## BANF2, Barrier-to-autointegration factor-like protein in Homo sapiens

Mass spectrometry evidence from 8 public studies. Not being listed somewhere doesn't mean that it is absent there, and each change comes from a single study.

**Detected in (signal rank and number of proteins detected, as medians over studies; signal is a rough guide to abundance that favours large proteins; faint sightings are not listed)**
  semen [rank 110 of 1800 (1 study)]
  sperm [rank 590 of 4000 (7 studies, 63 to 3200)]
  testis [rank 3700 of 5700 (1 study)]